dxs 1-deoxy-D-xylulose-5-phosphate synthase, Escherichia coli

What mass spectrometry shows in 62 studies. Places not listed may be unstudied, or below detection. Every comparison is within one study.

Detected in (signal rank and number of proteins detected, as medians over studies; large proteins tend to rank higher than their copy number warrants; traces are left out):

- cultured cells (Escherichia coli with Escherichia virus T7): rank 500 of 2700 (1 study)
- cultured cells (Escherichia coli with Piromyces finnis): rank 380 of 1600 (1 study)
- cultured cells (Escherichia coli with Escherichia phage hildybeyeler): rank 630 of 2400 (1 study)
- cultured cells: rank 650 of 1900 (53 studies, middle half 510 to 780)
- biofilm: rank 810 of 2100 (2 studies, 640 to 970)
- adhered cells: rank 670 of 1000 (1 study)

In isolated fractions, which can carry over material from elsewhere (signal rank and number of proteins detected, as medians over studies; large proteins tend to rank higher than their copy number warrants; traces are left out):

- cultured cells, membrane vesicles, gradient fraction 2: rank 190 of 760 (1 study)
- cultured cells, Tris/Triton X-100-soluble fraction: rank 230 of 820 (1 study)
- cultured cells, membrane vesicles, gradient fraction 10: rank 270 of 1100 (1 study)
- cultured cells, membrane vesicles: rank 340 of 1500 (1 study)
- cultured cells, membrane vesicles, gradient fraction 8: rank 380 of 2000 (1 study)
- cultured cells, protein aggregates: rank 420 of 2400 (1 study)
- cultured cells, membrane vesicles, gradient fraction 7: rank 450 of 2000 (1 study)
- cultured cells, membrane vesicles, gradient fraction 11: rank 450 of 1900 (1 study)
- cultured cells, membranes: rank 500 of 2000 (1 study)
- cultured cells, membrane vesicles, gradient fraction 3: rank 460 of 1600 (1 study)
- cultured cells, soluble high molecular weight fraction: rank 500 of 1800 (1 study)
- cultured cells, membrane vesicles, gradient fraction 6: rank 550 of 2000 (1 study)

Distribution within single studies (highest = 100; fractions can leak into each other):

- fractions of cultured cells: Tris/Triton X-100-soluble fraction 100, Tris/SDS-soluble fraction 38, Tris-soluble fraction 11

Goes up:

- 90 min outgrowth vs stationary phase (0 min), in Escherichia coli K-12 cells growing in LB: 2.6-fold (n=2)
- hfq deletion vs wild type, in Escherichia coli K-12 MG1655 cells grown in Gutnick minimal medium and nitrogen-starved for 24 h: 1.5-fold (n=3)
- K4M* strain vs K4e parental strain, in engineered formatotrophic Escherichia coli K4 strains: 1.9-fold (n=3)
- evolved K4Me2 vs K4e parental strain, in engineered formatotrophic Escherichia coli K4 strains: 1.9-fold (n=3)
- glucose plus casamino acids vs glucose only, strain LY177, in Escherichia coli cells grown in M9 minimal medium: 1.6-fold (n=3)

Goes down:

- periplasmic hGH production (Hbp signal peptide) vs empty vector, in Escherichia coli W3110 Δrha cells carrying a rhamnose-inducible expression vector, grown in LB: 1.5-fold (n=3)
- periplasmic hGH production (OmpA signal peptide) vs empty vector, in Escherichia coli W3110 Δrha cells carrying a rhamnose-inducible expression vector, grown in LB: 2.4-fold (n=3)
- periplasmic hGH production (PhoA signal peptide) vs empty vector, in Escherichia coli W3110 Δrha cells carrying a rhamnose-inducible expression vector, grown in LB: 2.1-fold (n=3)
- fur deletion vs wild type, anaerobic growth, in uropathogenic Escherichia coli CFT073 cells grown in MOPS glucose minimal medium: 1.9-fold (n=3)
- fur deletion vs wild type, anaerobic growth, in Escherichia coli K-12 MG1655 cells grown in MOPS glucose minimal medium: 1.9-fold (n=3)
- fur deletion vs wild type, aerobic growth, in Escherichia coli K-12 MG1655 cells grown in MOPS glucose minimal medium: 1.9-fold (n=3)

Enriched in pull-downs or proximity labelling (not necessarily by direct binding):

- DXPS pull-down vs blank control, in pull-downs from Escherichia coli MG1655 lysate with His-tag immobilized DXPS: 140-fold (n=3, technical repeats)
- DXPS-ABP 1 adduct pull-down vs biotin control, in pull-downs from Escherichia coli MG1655 lysate with immobilized DXPS-ABP 1 adducts: 1800-fold (n=3, technical repeats)

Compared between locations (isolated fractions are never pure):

- Tris/Triton X-100-soluble fraction vs Tris-soluble fraction, in Escherichia coli K-12 MG1655 cells grown in LB to early stationary phase: 13-fold higher (n=3)
- Tris/SDS-soluble fraction vs Tris-soluble fraction, in Escherichia coli K-12 MG1655 cells grown in LB to early stationary phase: 2.9-fold higher (n=3)